## Pseudomonas aeruginosa Putative tolQ-type transport protein (PA14_25490)

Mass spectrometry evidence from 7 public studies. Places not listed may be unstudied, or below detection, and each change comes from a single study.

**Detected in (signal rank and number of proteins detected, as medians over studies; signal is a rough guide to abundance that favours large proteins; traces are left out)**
- cultured cells | no. 970 of 2600 (6 studies, 760 to 1900)

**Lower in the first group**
- Pseudomonas aeruginosa PA14 liquid cultures | 3 h vs 1 h of growth | 1.6x (n=4)
- Pseudomonas aeruginosa PA14 liquid cultures | 6 h vs 1 h of growth | 2.2x (n=4)
- Pseudomonas aeruginosa PA14 liquid cultures | 10 h vs 1 h of growth | 2.3x (n=4)